Rattus norvegicus Zdhhc8 (Palmitoyltransferase)

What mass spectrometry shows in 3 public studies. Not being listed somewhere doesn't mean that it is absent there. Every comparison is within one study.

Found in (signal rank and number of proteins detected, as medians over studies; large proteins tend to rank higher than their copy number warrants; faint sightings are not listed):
spinal cord  rank 4000 of 7100 (1 study)

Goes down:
7-day myotubes vs undifferentiated myoblasts [membrane-enriched fraction of rat L6 myoblast cell line differentiated into myotubes]: 1.3-fold (n=3)

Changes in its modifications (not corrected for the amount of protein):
S624 phosphorylation (Q2THW6): aripiprazole vs untreated [differentiated rat L6 myotubes]: quantified only in aripiprazole (n=4)
S624 phosphorylation (Q2THW6): hyperosmotic stress vs untreated [differentiated rat L6 myotubes]: 2.2-fold lower (n=3)
S627 phosphorylation (Q2THW6): hyperosmotic stress vs untreated [differentiated rat L6 myotubes]: 2.2-fold lower (n=3)